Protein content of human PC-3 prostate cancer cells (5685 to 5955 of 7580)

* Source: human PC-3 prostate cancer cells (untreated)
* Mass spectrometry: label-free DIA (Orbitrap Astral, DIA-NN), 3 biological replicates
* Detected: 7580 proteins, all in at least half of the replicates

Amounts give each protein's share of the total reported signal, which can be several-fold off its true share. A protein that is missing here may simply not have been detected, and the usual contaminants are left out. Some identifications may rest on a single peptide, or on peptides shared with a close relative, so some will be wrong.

Serine/threonine-protein kinase Chk1 (CHEK1): 15 ppm; Transcriptional regulator Kaiso (ZBTB33): 15 ppm; Protein-lysine N-methyltransferase SMYD4 (SMYD4): 15 ppm; Phospholipid phosphatase 3 (PLPP3): 15 ppm; Uncharacterized protein DKFZp686A13234 (DKFZp686A13234): 15 ppm; Alpha-ketoglutarate-dependent dioxygenase alkB homolog 3 (ALKBH3): 15 ppm; Rhotekin (RTKN): 15 ppm; Vacuolar protein sorting-associated protein 8 homolog (VPS8): 15 ppm; Acyl-CoA dehydrogenase family member 11 (ACAD11): 15 ppm; Lactosylceramide 1,3-N-acetyl-beta-D-glucosaminyltransferase (B3GNT5): 15 ppm; Misshapen-like kinase 1 (MINK1): 15 ppm; Axin-1 (AXIN1): 15 ppm; Endosome-associated-trafficking regulator 1 (ENTR1): 15 ppm; Sulfate transporter (SLC26A2): 15 ppm; Ribosomal protein S6 kinase alpha-6 (RPS6KA6): 15 ppm; Ubiquitin carboxyl-terminal hydrolase 34 (USP34): 15 ppm; DDB1- and CUL4-associated factor 10 (DCAF10): 15 ppm; DNA/RNA-binding protein KIN17 (KIN): 15 ppm; Ras-related protein Rab-30 (RAB30): 15 ppm; Zinc finger protein 512B (ZNF512B): 15 ppm; APC membrane recruitment protein 1 (AMER1): 15 ppm; Mitochondrial ribosome-associated GTPase 1 (MTG1): 15 ppm; Proton-activated chloride channel (PACC1): 15 ppm; Calcium/calmodulin-dependent protein kinase kinase 2 (CAMKK2): 15 ppm.
Bombesin receptor-activated protein C6orf89 (C6orf89): 15 ppm; Oxysterols receptor LXR-alpha (NR1H3): 15 ppm; U7 snRNA-associated Sm-like protein LSm11 (LSM11): 15 ppm; ETS translocation variant 4 (ETV4): 15 ppm; Ferritin light chain (FTL): 15 ppm; Potassium channel subfamily K member 10 (KCNK10): 15 ppm; Collagen alpha-2(VI) chain (COL6A2): 15 ppm; EEF1A lysine methyltransferase 2 (EEF1AKMT2): 15 ppm; Serine/threonine-protein phosphatase PGAM5, mitochondrial (PGAM5): 15 ppm; Integrin alpha-6 (ITGA6): 15 ppm; Sodium/hydrogen exchanger 1 (SLC9A1): 15 ppm; tRNA (carboxymethyluridine(34)-5-O)-methyltransferase ALKBH8 (ALKBH8): 15 ppm; DNA (cytosine-5)-methyltransferase 1 (DNMT1): 15 ppm; Diacylglycerol lipase-beta (DAGLB): 15 ppm; CCR4-NOT transcription complex subunit 6-like (CNOT6L/CNOT6): 15 ppm; Syntaxin-3 (STX3): 15 ppm; Centromere protein X (CENPX): 15 ppm; General transcription factor IIH subunit 4 (GTF2H4): 15 ppm; E3 ubiquitin-protein ligase TRIM4 (TRIM4): 15 ppm; Aryl hydrocarbon receptor (AHR): 15 ppm; Centrosomal protein of 78 kDa (CEP78): 14 ppm; E3 ubiquitin-protein ligase MSL2 (MSL2): 14 ppm; Transmembrane protein 115 (TMEM115): 14 ppm; Zinc finger protein 701 (ZNF701/ZNF888): 14 ppm.
Acyl-CoA-binding domain-containing protein 6 (ACBD6): 14 ppm; GPN-loop GTPase 2 (GPN2): 14 ppm; Transcription factor E2F4 (E2F4): 14 ppm; B-cell CLL/lymphoma 7 protein family member B (BCL7B): 14 ppm; Microtubule-associated protein (MAPT): 14 ppm; Cyclin-dependent kinase 6 (CDK6): 14 ppm; Transmembrane protein 51 (TMEM51): 14 ppm; Carbohydrate sulfotransferase 14 (CHST14): 14 ppm; Vacuolar protein sorting-associated protein 37A (VPS37A): 14 ppm; HEAT repeat-containing protein 5A (HEATR5A): 14 ppm; Glucocorticoid modulatory element-binding protein 2 (GMEB2): 14 ppm; Signal-induced proliferation-associated 1-like protein 3 (SIPA1L3): 14 ppm; Protein FAM184A (FAM184A): 14 ppm; N-sulphoglucosamine sulphohydrolase (SGSH): 14 ppm; NEDD4 family-interacting protein 1 (NDFIP1): 14 ppm; Uncharacterized protein C15orf61 (C15orf61): 14 ppm; Mitochondrial import receptor subunit TOM40B (TOMM40L): 14 ppm; GATOR1 complex protein NPRL3 (NPRL3): 14 ppm; Sin3 histone deacetylase corepressor complex component SDS3 (SUDS3): 14 ppm; Nuclear transcription factor Y subunit alpha (NFYA): 14 ppm; Cortexin-1 (CTXN1): 14 ppm; Zinc finger protein 8 (ZNF8): 14 ppm; Coiled-coil domain-containing protein 91 (CCDC91): 14 ppm; Cytoplasmic protein NCK2 (NCK2): 14 ppm.
Polyprenal reductase (SRD5A3): 14 ppm; Ubiquitin-conjugating enzyme E2 J2 (UBE2J2): 14 ppm; Ataxin-1 (ATXN1): 14 ppm; Neuroserpin (SERPINI1): 14 ppm; Ras-related protein Rab-7L1 (RAB29): 14 ppm; Uncharacterized protein C3orf38 (C3orf38): 14 ppm; N-acetylglucosamine-1-phosphotransferase subunit gamma (GNPTG): 14 ppm; Cytochrome P450 4F2 (CYP4F2/CYP4F8/CYP4F3/…): 14 ppm; Endonuclease III-like protein 1 (NTHL1): 14 ppm; IG c1267_heavy_IGHV1-69_IGHD3-9_IGHJ5 (A0A5C2GFB3): 14 ppm; Endogenous retrovirus group K3 member 1 (ERVK3-1): 14 ppm; Glycosaminoglycan xylosylkinase (FAM20B): 14 ppm; E3 ubiquitin-protein ligase SMURF1 (SMURF1): 14 ppm; Lysine-specific demethylase RSBN1L (RSBN1L): 14 ppm; Vasculin (GPBP1): 14 ppm; Transmembrane protein 127 (TMEM127): 14 ppm; Paraneoplastic antigen Ma1 (PNMA1): 14 ppm; Pantothenate kinase 2, mitochondrial (PANK2/PANK3): 14 ppm; Suppressor of tumorigenicity 7 protein (ST7): 14 ppm; HAUS augmin-like complex subunit 1 (HAUS1): 14 ppm; Ras-related protein Rab-34 (RAB34): 14 ppm; Serine/threonine-protein kinase 11-interacting protein (STK11IP): 14 ppm; TRPM8 channel-associated factor 2 (TCAF2): 14 ppm; Histone acetyltransferase KAT8 (KAT8): 14 ppm.
Transmembrane protein 177 (TMEM177): 14 ppm; Myosin-10 (MYH10): 14 ppm; DNA excision repair protein ERCC-8 (ERCC8): 14 ppm; NTF2-related export protein 1 (NXT1): 14 ppm; Cytohesin-3 (CYTH3/CYTH1/CYTH2/…): 14 ppm; Receptor-type tyrosine-protein phosphatase epsilon (PTPRE): 14 ppm; Late secretory pathway protein AVL9 homolog (AVL9): 14 ppm; COMM domain-containing protein 6 (COMMD6): 14 ppm; Peroxisomal ATPase PEX1 (PEX1): 14 ppm; F-box only protein 28 (FBXO28): 14 ppm; Mediator of RNA polymerase II transcription subunit 13 (MED13): 14 ppm; Pre-mRNA-splicing factor 18 (PRPF18): 14 ppm; Transcription elongation factor, mitochondrial (TEFM): 14 ppm; Decapping and exoribonuclease protein (DXO): 14 ppm; Protein-L-isoaspartate O-methyltransferase domain-containing protein 2 (PCMTD2): 14 ppm; Tyrosine-protein phosphatase non-receptor type 13 (PTPN13): 14 ppm; GTP cyclohydrolase 1 feedback regulatory protein (GCHFR): 14 ppm; Sorbin and SH3 domain-containing protein 1 (SORBS1): 14 ppm; WD repeat-containing protein 7 (WDR7): 14 ppm; Unconventional myosin-X (MYO10): 14 ppm; Uncharacterized protein C1orf50 (C1orf50): 14 ppm; Neuralized-like protein 4 (NEURL4): 14 ppm; DNA polymerase subunit gamma-1 (POLG): 14 ppm; WD repeat and coiled-coil-containing protein (WDCP): 14 ppm.
Tetratricopeptide repeat protein 21B (TTC21B): 14 ppm; Paralemmin-1 (PALM): 14 ppm; Codanin-1 (CDAN1): 14 ppm; BTB/POZ domain-containing protein KCTD21 (KCTD21/KCTD1): 14 ppm; Alpha-1,3-mannosyl-glycoprotein 2-beta-N-acetylglucosaminyltransferase (MGAT1): 14 ppm; RNA-binding motif, single-stranded-interacting protein 2 (RBMS2): 14 ppm; Zinc transporter SLC39A7 (SLC39A7): 14 ppm; Solute carrier family 12 member 9 (SLC12A9): 14 ppm; Sodium-dependent phosphate transporter 2 (SLC20A2): 14 ppm; Melanoma-associated antigen 6 (MAGEA6): 14 ppm; Proline rich coiled-coil 2C (PRRC2C): 14 ppm; R3H and coiled-coil domain-containing protein 1 (R3HCC1): 14 ppm; Nucleic acid dioxygenase ALKBH1 (ALKBH1): 14 ppm; Overexpressed in colon carcinoma 1 protein (OCC1): 14 ppm; BRCA2-interacting transcriptional repressor EMSY (EMSY): 14 ppm; A-kinase anchor protein 17A (AKAP17A): 14 ppm; Rho guanine nucleotide exchange factor 28 (ARHGEF28): 14 ppm; Pyridine nucleotide-disulfide oxidoreductase domain-containing protein 1 (PYROXD1): 14 ppm; Ubiquitin carboxyl-terminal hydrolase 4 (USP4): 14 ppm; EF-hand domain-containing protein 1 (EFHC1): 14 ppm; ATP-binding cassette sub-family C member 3 (ABCC3): 14 ppm; Vacuolar protein-sorting-associated protein 36 (VPS36): 14 ppm; Zinc finger protein 48 (ZNF48): 14 ppm; Small integral membrane protein 26 (SMIM26): 14 ppm.
Germinal-center associated nuclear protein (MCM3AP): 14 ppm; AF4/FMR2 family member 1 (AFF1): 14 ppm; Ubiquitin carboxyl-terminal hydrolase 12 (USP12/USP46): 14 ppm; Polyadenylate-binding protein (PABPC1): 14 ppm; HEAT repeat-containing protein 6 (HEATR6): 14 ppm; Pleckstrin homology-like domain family B member 1 (PHLDB1): 14 ppm; BAG family molecular chaperone regulator 4 (BAG4): 14 ppm; Tax1-binding protein 1 (TAX1BP1): 14 ppm; STAGA complex 65 subunit gamma (SUPT7L): 14 ppm; Protein MTSS 2 (MTSS2): 14 ppm; Cyclin-T2 (CCNT2): 14 ppm; Semaphorin-3F (SEMA3F): 14 ppm; Pleckstrin homology domain containing A6 (PLEKHA6): 14 ppm; WD repeat-containing protein 47 (WDR47): 14 ppm; AMP deaminase 1 (AMPD1/AMPD3): 14 ppm; Coiled-coil and C2 domain-containing protein 2A (CC2D2A): 14 ppm; Arginine-glutamic acid dipeptide repeats protein (RERE): 14 ppm; PPP2R1A-PPP2R2A-interacting phosphatase regulator 1 (PABIR1): 14 ppm; Histone acetyltransferase type B catalytic subunit (HAT1): 14 ppm; E3 ubiquitin-protein ligase RNF25 (RNF25): 14 ppm; Phosphofurin acidic cluster sorting protein 2 (PACS2): 14 ppm; IQCJ-SCHIP1 readthrough transcript protein (IQCJ-SCHIP1/SCHIP1): 14 ppm; DNA-binding protein inhibitor ID-1 (ID1): 14 ppm; Desmoplakin (DSP): 14 ppm.
PR domain zinc finger protein 8 (PRDM8): 13 ppm; Protein SYS1 homolog (SYS1): 13 ppm; Constitutive coactivator of peroxisome proliferator-activated receptor gamma (FAM120B): 13 ppm; Dolichyl-diphosphooligosaccharide--protein glycosyltransferase subunit TMEM258 (TMEM258): 13 ppm; Methionine synthase (MTR): 13 ppm; Interferon-stimulated gene 20 kDa protein (ISG20): 13 ppm; Copper-transporting ATPase 2 (ATP7B/ATP7A): 13 ppm; Cyclin-dependent kinase 19 (CDK19): 13 ppm; Protein odr-4 homolog (ODR4): 13 ppm; Oxidoreductase NAD-binding domain-containing protein 1 (OXNAD1): 13 ppm; Zinc fingers and homeoboxes protein 1 (ZHX1): 13 ppm; Kidney mitochondrial carrier protein 1 (SLC25A30): 13 ppm; Paladin (PALD1): 13 ppm; ETS-related transcription factor Elf-1 (ELF1): 13 ppm; Protein arginine N-methyltransferase 7 (PRMT7): 13 ppm; Arf-GAP with GTPase, ANK repeat and PH domain-containing protein 1 (AGAP1): 13 ppm; Mothers against decapentaplegic homolog 5 (SMAD5): 13 ppm; Synaptophysin like 1 (SYPL1): 13 ppm; Sialin (SLC17A5): 13 ppm; Tonsoku-like protein (TONSL): 13 ppm; Vang-like protein 1 (VANGL1): 13 ppm; Transcription factor Dp-1 (TFDP1): 13 ppm; Nuclear factor of activated T-cells 5 (NFAT5): 13 ppm; Serine/threonine-protein kinase TAO1 (TAOK1): 13 ppm.
Zinc finger C3H1 domain-containing protein (ZFC3H1): 13 ppm; DmX-like protein 1 (DMXL1): 13 ppm; Solute carrier family 67 member A1 (SLC67A1): 13 ppm; Serine beta-lactamase-like protein LACTB, mitochondrial (LACTB): 13 ppm; ERBB receptor feedback inhibitor 1 (ERRFI1): 13 ppm; Dol-P-Man:Man(7)GlcNAc(2)-PP-Dol alpha-1,6-mannosyltransferase (ALG12): 13 ppm; Ubinuclein-1 (UBN1): 13 ppm; Calcium uniporter regulatory subunit MCUb, mitochondrial (MCUB): 13 ppm; Forkhead box protein O3 (FOXO3): 13 ppm; Golgin subfamily A member 6-like protein 2 (GOLGA6L2/GOLGA6L6/GOLGA6L22/…): 13 ppm; Hypoxia-inducible lipid droplet-associated protein (HILPDA): 13 ppm; Angiopoietin-related protein 6 (ANGPTL6): 13 ppm; Coiled-coil-helix-coiled-coil-helix domain-containing protein 7 (CHCHD7): 13 ppm; Tyrosine-protein phosphatase non-receptor type 3 (PTPN3): 13 ppm; Interferon gamma receptor 1 (IFNGR1): 13 ppm; 1-phosphatidylinositol 4,5-bisphosphate phosphodiesterase beta-4 (PLCB4): 13 ppm; F-BAR and double SH3 domains protein 2 (FCHSD2): 13 ppm; Metal transporter CNNM4 (CNNM4): 13 ppm; TLC domain-containing protein 4 (TLCD4): 13 ppm; Ubiquitin-associated and SH3 domain-containing protein B (UBASH3B): 13 ppm; Condensin-2 complex subunit D3 (NCAPD3): 13 ppm; Interleukin-17 receptor A (IL17RA): 13 ppm; Forkhead box protein J3 (FOXJ3): 13 ppm; Transmembrane protein 231 (TMEM231): 13 ppm.
Tripartite motif-containing protein 3 (TRIM3): 13 ppm; Zinc finger protein 316 (ZNF316): 13 ppm; Peroxisomal ATPase PEX6 (PEX6): 13 ppm; CDK2-associated and cullin domain-containing protein 1 (CACUL1): 13 ppm; Zinc finger protein 64 (ZFP64): 13 ppm; tRNA N(3)-cytidine methyltransferase METTL6 (METTL6): 13 ppm; mRNA decay activator protein ZFP36L1 (ZFP36L1): 13 ppm; ATR-interacting protein (ATRIP): 13 ppm; E3 SUMO-protein ligase PIAS1 (PIAS1/PIAS2): 13 ppm; Reticulophagy regulator 3 (RETREG3): 13 ppm; Snurportin-1 (SNUPN): 13 ppm; MIT domain-containing protein 1 (MITD1): 13 ppm; Golgi reassembly-stacking protein 1 (GORASP1): 13 ppm; Serine/threonine-protein kinase D3 (PRKD3): 13 ppm; ARF GTPase-activating protein GIT1 (GIT1): 13 ppm; Heat shock protein beta-6 (HSPB6): 13 ppm; Programmed cell death protein 7 (PDCD7): 13 ppm; WD repeat-containing protein 37 (WDR37): 13 ppm; DNA mismatch repair protein Mlh3 (MLH3): 13 ppm; Cytosolic iron-sulfur assembly component 2A (CIAO2A): 13 ppm; Dystrobrevin beta (DTNB/DTNA): 13 ppm; Neuroligin-4, X-linked (NLGN4X/NLGN4Y): 13 ppm; Coiled-coil domain-containing protein 85B (CCDC85B): 13 ppm; E3 ubiquitin-protein ligase RNF169 (RNF169): 13 ppm.
Ubiquitin carboxyl-terminal hydrolase 28 (USP28): 13 ppm; Calcium-binding and coiled-coil domain-containing protein 2 (CALCOCO2): 13 ppm; Zinc finger protein 131 (ZNF131): 13 ppm; Phosphatidylinositol 5-phosphate 4-kinase type-2 beta (PIP4K2B): 13 ppm; Cytoskeleton-associated protein 2 (CKAP2): 13 ppm; Cell cycle checkpoint protein RAD1 (RAD1): 13 ppm; Trafficking protein particle complex subunit 13 (TRAPPC13): 13 ppm; Protein HIRA (HIRA): 13 ppm; Transmembrane and coiled-coil domain-containing protein 4 (TMCO4): 13 ppm; Krueppel-like factor 13 (KLF13): 13 ppm; Calmin (CLMN): 13 ppm; Transcription factor GATA-6 (GATA6): 13 ppm; LON peptidase N-terminal domain and RING finger protein 2 (LONRF2): 13 ppm; Calsyntenin-1 (CLSTN1): 13 ppm; TSC22 domain family protein 2 (TSC22D2): 13 ppm; Ribosome quality control complex subunit TCF25 (TCF25): 13 ppm; cDNA FLJ33228 fis, clone ASTRO2001122, highly similar to Zinc finger protein 64, isoforms 1 and 2 (B3KQX0): 13 ppm; Mitogen-activated protein kinase kinase kinase kinase 3 (MAP4K3): 13 ppm; Putative pre-mRNA-splicing factor ATP-dependent RNA helicase DHX32 (DHX32): 13 ppm; Zinc finger protein 830 (ZNF830): 13 ppm; Afadin (AFDN): 13 ppm; NIPA-like protein 3 (NIPAL3): 13 ppm; E3 ubiquitin-protein ligase RNF220 (RNF220): 13 ppm; Pre-mRNA-processing factor 40 homolog A (PRPF40A): 13 ppm.
DNA repair protein complementing XP-A cells (XPA): 13 ppm; PR domain zinc finger protein 10 (PRDM10): 13 ppm; N-acylethanolamine-hydrolyzing acid amidase (NAAA): 13 ppm; RAB6-interacting golgin (GORAB): 13 ppm; Ubiquitin-like protein 3 (UBL3): 13 ppm; Beta-1,3-glucosyltransferase (B3GLCT): 13 ppm; Tyrosine-protein kinase ABL1 (ABL1): 13 ppm.